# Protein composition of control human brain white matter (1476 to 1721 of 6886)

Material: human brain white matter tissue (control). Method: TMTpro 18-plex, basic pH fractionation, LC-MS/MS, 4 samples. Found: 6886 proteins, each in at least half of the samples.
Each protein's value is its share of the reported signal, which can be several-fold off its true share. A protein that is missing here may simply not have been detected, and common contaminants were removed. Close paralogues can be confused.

Tetratricopeptide repeat protein 1 (TTC1): 0.015%; Small ribosomal subunit protein uS15 (RPS13): 0.015%; Small glutamine-rich tetratricopeptide repeat-containing protein alpha (SGTA): 0.015%; BDNF/NT-3 growth factors receptor (NTRK2): 0.015%; Abl interactor 1 (ABI1): 0.015%; Immunoglobulin heavy constant gamma 3 (IGHG3): 0.015%; Erlin-2 (ERLIN2): 0.015%; Serine/threonine-protein kinase WNK2 (WNK2): 0.015%; Bridge-like lipid transfer protein family member 1 (BLTP1): 0.015%; E3 ubiquitin-protein ligase RNF123 (RNF123): 0.015%; Glycerol-3-phosphate phosphatase (PGP): 0.015%; Methylcrotonoyl-CoA carboxylase subunit alpha, mitochondrial (MCCC1): 0.015%; Lysophospholipase D GDPD1 (GDPD1): 0.015%; Ribosome-binding protein 1 (RRBP1): 0.015%; RNA-binding protein 39 (RBM39): 0.015%; Formin-2 (FMN2): 0.015%; Zinc finger C2HC domain-containing protein 1A (ZC2HC1A): 0.015%; Trafficking protein particle complex subunit 9 (TRAPPC9): 0.015%; Probable bifunctional dTTP/UTP pyrophosphatase/methyltransferase protein (ASMTL): 0.015%; Cytochrome b-c1 complex subunit 9 (UQCR10): 0.015%; Lysosomal alpha-glucosidase (GAA): 0.015%; Proto-oncogene tyrosine-protein kinase Src (SRC): 0.015%; Calponin-3 (CNN3): 0.015%.
Glycerol-3-phosphate dehydrogenase 1-like protein (GPD1L): 0.015%; GTPase-activating protein and VPS9 domain-containing protein 1 (GAPVD1): 0.015%; Ribose-phosphate pyrophosphokinase 1 (PRPS1): 0.015%; Protein disulfide isomerase CRELD1 (CRELD1): 0.015%; Transmembrane protein 65 (TMEM65): 0.015%; Homer protein homolog 1 (HOMER1): 0.015%; Ran-binding protein 6 (RANBP6): 0.015%; Calmodulin-regulated spectrin-associated protein 3 (CAMSAP3): 0.015%; Dystrobrevin alpha (DTNA): 0.015%; Protein kinase C and casein kinase substrate in neurons protein 2 (PACSIN2): 0.015%; ATP-dependent RNA helicase DHX15 (DHX15): 0.015%; Germinal-center associated nuclear protein (MCM3AP): 0.015%; Mitochondrial potassium channel ATP-binding subunit (ABCB8): 0.015%; Signal-induced proliferation-associated 1-like protein 1 (SIPA1L1): 0.015%; ATP synthase F(0) complex subunit k, mitochondrial (ATP5MK): 0.015%; Ribosomal protein L15 (RPL15): 0.015%; Hydroxyacyl-coenzyme A dehydrogenase, mitochondrial (HADH): 0.015%; Non-specific serine/threonine protein kinase (KALRN): 0.015%; TBC1 domain family member 10B (TBC1D10B): 0.015%; Ras-related protein Rab-4B (RAB4B): 0.015%; Rho GTPase-activating protein 44 (ARHGAP44): 0.015%; Spliceosome RNA helicase DDX39B (DDX39B): 0.015%; Sortilin (SORT1): 0.015%.
Sortilin-related receptor (SORL1): 0.015%; Unconventional myosin-Ic (MYO1C): 0.015%; N-terminal EF-hand calcium-binding protein 2 (NECAB2): 0.015%; UBX domain-containing protein 6 (UBXN6): 0.015%; Inactive phospholipase C-like protein 2 (PLCL2): 0.015%; Integrin alpha-2 (ITGA2): 0.015%; Glia maturation factor beta (GMFB): 0.015%; Proteasome subunit alpha type-5 (PSMA5): 0.015%; Transferrin receptor protein 1 (TFRC): 0.015%; Girdin (CCDC88A): 0.015%; Proteasome subunit beta type-3 (PSMB3): 0.015%; Spectrin alpha chain, erythrocytic 1 (SPTA1): 0.015%; Serine/threonine-protein phosphatase 2A 56 kDa regulatory subunit epsilon isoform (PPP2R5E): 0.015%; Signal transducing adapter molecule 1 (STAM): 0.015%; CDK5 regulatory subunit-associated protein 3 (CDK5RAP3): 0.014%; ADP-ribosylation factor-binding protein GGA3 (GGA3): 0.014%; Proteasome activator complex subunit 1 (PSME1): 0.014%; Hemopexin (HPX): 0.014%; Synaptic vesicle membrane protein VAT-1 homolog-like (VAT1L): 0.014%; Signal recognition particle subunit SRP72 (SRP72): 0.014%; von Willebrand factor (VWF): 0.014%; N-chimaerin (CHN1): 0.014%; Mitochondrial outer membrane protein SLC25A46 (SLC25A46): 0.014%.
F-box only protein 2 (FBXO2): 0.014%; DNA topoisomerase 1 (TOP1): 0.014%; Protein lin-7 homolog A (LIN7A): 0.014%; Protein BRICK1 (BRK1): 0.014%; Transcription elongation factor A protein-like 5 (TCEAL5): 0.014%; RNA-binding protein RO60 (RO60): 0.014%; PDZ and LIM domain protein 5 (PDLIM5): 0.014%; 5'-nucleotidase (NT5E): 0.014%; [Pyruvate dehydrogenase (acetyl-transferring)] kinase isozyme 3, mitochondrial (PDK3): 0.014%; Platelet-activating factor acetylhydrolase IB subunit alpha2 (PAFAH1B2): 0.014%; Unconventional myosin-Ie (MYO1E): 0.014%; Fructosamine-3-kinase (FN3K): 0.014%; Leucine-rich repeat-containing protein 40 (LRRC40): 0.014%; Small ribosomal subunit protein uS4 (RPS9): 0.014%; Exocyst complex component 3 (EXOC3): 0.014%; ATP synthase F(0) complex subunit 8 (MT-ATP8): 0.014%; Vesicle-associated membrane protein-associated protein B/C (VAPB): 0.014%; Sterol carrier protein 2 (SCP2): 0.014%; Neuronal pentraxin-1 (NPTX1): 0.014%; Growth arrest-specific protein 7 (GAS7): 0.014%; Arf-GAP with GTPase, ANK repeat and PH domain-containing protein 1 (AGAP1): 0.014%; Programmed cell death protein 6 (PDCD6): 0.014%; Coiled-coil and C2 domain-containing protein 1A (CC2D1A): 0.014%.
DnaJ homolog subfamily B member 2 (DNAJB2): 0.014%; Protein VAC14 homolog (VAC14): 0.014%; Rho GTPase-activating protein 32 (ARHGAP32): 0.014%; Zinc finger FYVE domain-containing protein 1 (ZFYVE1): 0.014%; Enoyl-[acyl-carrier-protein] reductase, mitochondrial (MECR): 0.014%; CYFIP-related Rac1 interactor A (CYRIA): 0.014%; Immunity-related GTPase family Q protein (IRGQ): 0.014%; Charged multivesicular body protein 4b (CHMP4B): 0.014%; Medium-chain specific acyl-CoA dehydrogenase, mitochondrial (ACADM): 0.014%; Propionate--CoA ligase (ACSS3): 0.014%; DCC-interacting protein 13-alpha (APPL1): 0.014%; Methyltransferase-like protein 7A (METTL7A): 0.014%; ADP-ribosylation factor 6 (ARF6): 0.014%; Acylphosphatase-2 (ACYP2): 0.014%; Long-chain-fatty-acid--CoA ligase ACSBG1 (ACSBG1): 0.014%; Spermatogenesis-defective protein 39 homolog (VIPAS39): 0.014%; Protein disulfide-isomerase A6 (PDIA6): 0.014%; Tubulin-folding cofactor B (TBCB): 0.014%; Regulator of microtubule dynamics protein 3 (RMDN3): 0.014%; Very-long-chain 3-oxoacyl-CoA reductase (HSD17B12): 0.014%; Sickle tail protein homolog (KIAA1217): 0.014%; Deoxynucleoside triphosphate triphosphohydrolase SAMHD1 (SAMHD1): 0.014%; Biglycan (BGN): 0.014%.
Endoplasmic reticulum junction formation protein lunapark (LNPK): 0.014%; CKLF-like MARVEL transmembrane domain-containing protein 5 (CMTM5): 0.014%; PC4 and SFRS1-interacting protein (PSIP1): 0.014%; Serine/threonine-protein kinase TAO1 (TAOK1): 0.014%; Proteasome subunit beta type-4 (PSMB4): 0.014%; Cell adhesion molecule 1 (CADM1): 0.014%; Nuclear receptor coactivator 7 (NCOA7): 0.014%; WD repeat-containing protein 37 (WDR37): 0.014%; COP9 signalosome complex subunit 3 (COPS3): 0.014%; 26S proteasome regulatory subunit 4 (PSMC1): 0.014%; N-acylneuraminate cytidylyltransferase (CMAS): 0.014%; Peroxisomal membrane protein PEX14 (PEX14): 0.014%; BTB/POZ domain-containing protein KCTD16 (KCTD16): 0.014%; Brefeldin A-inhibited guanine nucleotide-exchange protein 1 (ARFGEF1): 0.014%; eIF5-mimic protein 2 (BZW1): 0.014%; Sorting nexin-3 (SNX3): 0.014%; LIM domain only protein 7 (LMO7): 0.014%; N-alpha-acetyltransferase 15, NatA auxiliary subunit (NAA15): 0.014%; Metabotropic glycine receptor (GPR158): 0.014%; ATPase inhibitor, mitochondrial (ATP5IF1): 0.014%; NudC domain-containing protein 3 (NUDCD3): 0.014%; Plakophilin-4 (PKP4): 0.014%; Lamin-B1 (LMNB1): 0.014%.
NEDD8-conjugating enzyme Ubc12 (UBE2M): 0.014%; Kynurenine--oxoglutarate transaminase 1 (KYAT1): 0.014%; Chromogranin-A (CHGA): 0.014%; Aflatoxin B1 aldehyde reductase member 2 (AKR7A2): 0.014%; Probable ATP-dependent RNA helicase DDX6 (DDX6): 0.014%; Ankyrin repeat and sterile alpha motif domain-containing protein 1B (ANKS1B): 0.014%; Syntaxin-7 (STX7): 0.014%; Vacuolar protein sorting-associated protein 16 homolog (VPS16): 0.014%; Leucyl-cystinyl aminopeptidase (LNPEP): 0.014%; Calcium/calmodulin-dependent protein kinase type 1D (CAMK1D): 0.014%; Large ribosomal subunit protein eL13 (RPL13): 0.014%; Cytochrome c oxidase subunit 6C (COX6C): 0.014%; EPM2A-interacting protein 1 (EPM2AIP1): 0.014%; Nuclear pore complex protein Nup93 (NUP93): 0.014%; Prostaglandin reductase 3 (PTGR3): 0.014%; Capping protein, Arp2/3 and myosin-I linker protein 2 (CARMIL2): 0.014%; CAP-Gly domain-containing linker protein 1 (CLIP1): 0.014%; Sorting nexin-12 (SNX12): 0.014%; Argininosuccinate synthase (ASS1): 0.014%; 26S proteasome non-ATPase regulatory subunit 6 (PSMD6): 0.014%; Rap1 GTPase-activating protein 2 (RAP1GAP2): 0.014%; mRNA export factor RAE1 (RAE1): 0.014%; Probable E3 ubiquitin-protein ligase HERC4 (HERC4): 0.014%.
Short/branched chain specific acyl-CoA dehydrogenase, mitochondrial (ACADSB): 0.014%; Constitutive coactivator of PPAR-gamma-like protein 1 (FAM120A): 0.014%; Translin (TSN): 0.014%; Tubulin alpha chain-like 3 (TUBAL3): 0.014%; Protein FAM162A (FAM162A): 0.014%; DmX-like protein 1 (DMXL1): 0.014%; Syntaphilin (SNPH): 0.014%; RNA-binding motif protein, X chromosome (RBMX): 0.014%; NADH dehydrogenase [ubiquinone] 1 beta subcomplex subunit 4 (NDUFB4): 0.014%; Serrate RNA effector molecule homolog (SRRT): 0.014%; Ciliary neurotrophic factor receptor subunit alpha (CNTFR): 0.014%; Calmodulin regulator protein PCP4 (PCP4): 0.014%; MAP7 domain-containing protein 2 (MAP7D2): 0.014%; Rho guanine nucleotide exchange factor 12 (ARHGEF12): 0.014%; F-box only protein 41 (FBXO41): 0.014%; RuvB-like 2 (RUVBL2): 0.014%; Importin subunit alpha-7 (KPNA6): 0.014%; Maestro heat-like repeat-containing protein family member 1 (MROH1): 0.013%; Stalled ribosome sensor GCN1 (GCN1): 0.013%; Thiosulfate sulfurtransferase (TST): 0.013%; SUMO-activating enzyme subunit 2 (UBA2): 0.013%; Large ribosomal subunit protein uL16 (RPL10): 0.013%; Tetraspanin (TSPAN7): 0.013%.
SH3 and multiple ankyrin repeat domains protein 2 (SHANK2): 0.013%; SEC14-like 2 (S. cerevisiae), isoform CRA_c (SEC14L2): 0.013%; E3 ubiquitin-protein ligase (ITCH): 0.013%; Trafficking protein particle complex subunit 6B (TRAPPC6B): 0.013%; C2 domain-containing protein 5 (C2CD5): 0.013%; Retinol-binding protein 1 (RBP1): 0.013%; IST1 homolog (IST1): 0.013%; Deubiquitinating protein VCPIP1 (VCPIP1): 0.013%; NADH-cytochrome b5 reductase 2 (CYB5R2): 0.013%; Syntaxin-binding protein 5-like (STXBP5L): 0.013%; Ubiquitin carboxyl-terminal hydrolase 47 (USP47): 0.013%; Glia-derived nexin (SERPINE2): 0.013%; Heterogeneous nuclear ribonucleoprotein Q (SYNCRIP): 0.013%; Paraplegin (SPG7): 0.013%; Low molecular weight phosphotyrosine protein phosphatase (ACP1): 0.013%; Vacuolar protein sorting-associated protein 33A (VPS33A): 0.013%; CD44 antigen (CD44): 0.013%; Parvalbumin alpha (PVALB): 0.013%; Protein argonaute-3 (AGO3): 0.013%; Pyruvate dehydrogenase protein X component, mitochondrial (PDHX): 0.013%; Phosphatidylinositol 3,4,5-trisphosphate-dependent Rac exchanger 1 protein (PREX1): 0.013%; Leucine-rich repeat-containing protein 57 (A0A3B3ISV5): 0.013%; Phosphopentomutase (PGM2): 0.013%.
Gamma-aminobutyric acid type B receptor subunit 1 (GABBR1): 0.013%; Outer mitochondrial transmembrane helix translocase (ATAD1): 0.013%; Ras-related protein Rab-39B (RAB39B): 0.013%; Ras-related GTP-binding protein C (RRAGC): 0.013%; Cytochrome c oxidase subunit 7A2-like, mitochondrial (COX7A2L): 0.013%; FSD1-like protein (FSD1L): 0.013%; NADH dehydrogenase [ubiquinone] 1 beta subcomplex subunit 8, mitochondrial (NDUFB8): 0.013%; DnaJ homolog subfamily C member 5 (DNAJC5): 0.013%; Histone-arginine methyltransferase CARM1 (CARM1): 0.013%; Myotubularin (MTM1): 0.013%; 60 kDa poly(U)-binding-splicing factor (PUF60): 0.013%; Endoplasmic reticulum metallopeptidase 1 (ERMP1): 0.013%; CD59 glycoprotein (CD59): 0.013%; Copine-4 (CPNE4): 0.013%; Regulator of G-protein signaling 6 (RGS6): 0.013%; Vesicular integral-membrane protein VIP36 (LMAN2): 0.013%; Nuclear migration protein nudC (NUDC): 0.013%; Ethylmalonyl-CoA decarboxylase (ECHDC1): 0.013%; Splicing factor 3B subunit 1 (SF3B1): 0.013%; Eukaryotic translation initiation factor 3 subunit E (EIF3E): 0.013%; Ubiquitin-protein ligase E3C (UBE3C): 0.013%; Sorbin and SH3 domain-containing protein 2 (SORBS2): 0.013%; DCC-interacting protein 13-beta (APPL2): 0.013%.
Cyclin-dependent kinase 18 (CDK18): 0.013%; Malectin (MLEC): 0.013%; tRNA methyltransferase 10 homolog C (TRMT10C): 0.013%; TSC22 domain family protein 1 (TSC22D1): 0.013%; 60S ribosomal protein L11 (RPL11): 0.013%; 2-oxoisovalerate dehydrogenase subunit alpha (F5H5P2): 0.013%; BTB/POZ domain-containing protein KCTD12 (KCTD12): 0.013%; FXYD domain-containing ion transport regulator 6 (FXYD6): 0.013%; CRACD-like protein (CRACDL): 0.013%; 5'-nucleotidase domain-containing protein 3 (NT5DC3): 0.013%; Phosphomevalonate kinase (PMVK): 0.013%; Platelet-activating factor acetylhydrolase IB subunit alpha1 (PAFAH1B3): 0.013%; Sideroflexin-5 (SFXN5): 0.013%; MICOS complex subunit MIC26 (APOO): 0.013%; Nuclear protein localization protein 4 homolog (NPLOC4): 0.013%; Metaxin-2 (MTX2): 0.013%.